== Glycine max Uncharacterized protein (KTI1) ==

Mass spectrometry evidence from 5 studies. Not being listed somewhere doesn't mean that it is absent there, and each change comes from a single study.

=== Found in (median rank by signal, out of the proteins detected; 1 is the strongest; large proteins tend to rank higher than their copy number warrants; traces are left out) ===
seed — rank 18 of 1800 (2 studies, 17 to 20)
alternative protein food — rank 35 of 4300 (1 study)
tofu — rank 27 of 1300 (1 study)
miso (microbial community with Glycine max) — rank 32 of 1200 (1 study)
tempeh (microbial community with Glycine max) — rank 33 of 1100 (1 study)
soy milk — rank 13 of 160 (1 study)